## MMP0585 – Universal stress protein (Usp) in Methanococcus maripaludis

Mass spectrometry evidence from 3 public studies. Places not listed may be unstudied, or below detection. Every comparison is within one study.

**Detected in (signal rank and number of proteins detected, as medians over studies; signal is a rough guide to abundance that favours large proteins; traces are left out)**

cultured cells [rank 100 of 730 (3 studies, 97 to 110)]
cultured cells (Methanococcus maripaludis with Desulfovibrio vulgaris) [rank 230 of 3000 (1 study)]

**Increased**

HR2 coculture sample 300 vs ancestral coculture — syntrophic coculture of Methanococcus maripaludis and Desulfovibrio vulgaris — 1.6x (n=5)